Title: PFY1 (Profilin), Saccharomyces cerevisiae

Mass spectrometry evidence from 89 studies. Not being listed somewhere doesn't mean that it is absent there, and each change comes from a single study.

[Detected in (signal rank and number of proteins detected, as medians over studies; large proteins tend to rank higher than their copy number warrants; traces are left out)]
* colonies | #140 of 2500 (1 study)
* cultured cells | #490 of 2800 (83 studies, middle half 300 to 800)
* meiotic cells | #600 of 2600 (1 study)
* yeast bread (Triticum aestivum with Saccharomyces cerevisiae) | #680 of 1400 (1 study)

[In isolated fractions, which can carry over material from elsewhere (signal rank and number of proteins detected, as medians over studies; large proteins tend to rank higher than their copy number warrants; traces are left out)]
* cultured cells, soluble fraction | #210 of 2700 (2 studies, 150 to 270)
* cultured cells, monosome fraction F1 | #290 of 1000 (1 study)
* cultured cells, cytosol | #470 of 2600 (1 study)
* cultured cells, insoluble fraction | #500 of 1700 (2 studies, 160 to 840)

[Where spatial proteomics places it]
* cytosol | yeast cells

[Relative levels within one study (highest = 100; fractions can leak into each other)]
* fractions of cultured cells: whole 100, carbonate-washed membranes 48, crude membranes 37, ER membranes, Rtn1 immunoisolation 23
* fractions of cultured cells: 50 kDa filter retentate 100, 30 kDa filter retentate 48, 100 kDa filter retentate 34
* fractions of cultured cells: cytosol 100, 3,000 g pellet 26, 1,000 g pellet 24, 24,000 g pellet 24, down to 78,000 g pellet 4

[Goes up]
* Hsf1 depletion with Msn2/Msn4 deletion vs wild type, at 42 °C for 60 min — Saccharomyces cerevisiae cells — 1.7× (n=3)
* UPF3 deletion vs wild type — Saccharomyces cerevisiae cells — 1.6× (n=4)
* desiccated and rehydrated soluble fraction vs total lysate — clarified lysate of Saccharomyces cerevisiae BY4742 cells from log-phase culture — 1.7× (n=3)
* 2 ug/ml tunicamycin (3 h) vs untreated — whole-cell homogenate of Saccharomyces cerevisiae (strain SSY122) cells grown in SCD medium — 1.5× (n=3)
* 37 °C vs 23 °C in wild type — mitochondria isolated from Saccharomyces cerevisiae YPH499 cells — 1.5× (n=4)

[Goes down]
* 12 °C vs 30 °C — Saccharomyces cerevisiae bioethanol strain Ethanol Red grown in anaerobic glucose-limited chemostats — 2.5× (n=3)
* 0.45 mM H2O2 (15 min) vs untreated, monosome fraction — sucrose gradient fractions of formaldehyde-crosslinked cytoplasmic extracts from Saccharomyces cerevisiae BY4741 cells — 2.2× (n=4)
* ethanol vs glucose as carbon source, wild type — Saccharomyces cerevisiae cells — 1.6× (n=4)